**CAMTA1 (Calmodulin-binding transcription activator 1), Homo sapiens**

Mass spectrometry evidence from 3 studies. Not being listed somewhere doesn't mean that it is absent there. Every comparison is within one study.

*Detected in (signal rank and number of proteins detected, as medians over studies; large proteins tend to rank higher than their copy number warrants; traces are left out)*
* hCMEC/D3 cells: #550 of 3200 (1 study)
* NT2-D1 cells: #1600 of 4800 (1 study)

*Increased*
* iPSC 201B7 vs parental dermal fibroblasts, in human induced pluripotent stem cells 201B7 vs human dermal fibroblasts HDF1388 in culture: quantified only in iPSC (n=3)